Chlamydomonas reinhardtii CHLRE_16g691440v5 (Cilia- and flagella-associated protein 43)

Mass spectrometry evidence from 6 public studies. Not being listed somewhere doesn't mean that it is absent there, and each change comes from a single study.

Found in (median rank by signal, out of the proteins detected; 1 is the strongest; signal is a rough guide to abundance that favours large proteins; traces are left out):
cultured cells; no. 3400 of 7100 (3 studies, 2800 to 4600)

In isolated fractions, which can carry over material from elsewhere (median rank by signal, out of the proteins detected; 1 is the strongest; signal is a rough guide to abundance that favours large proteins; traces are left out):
cilia; no. 86 of 1100 (1 study)
cultured cells, cilia; no. 87 of 820 (1 study)

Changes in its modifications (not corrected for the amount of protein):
S655 phosphorylation (CHLRE_16g691440v5): PetD ΔN vs wild type — Chlamydomonas reinhardtii cells — 4× lower (n=4)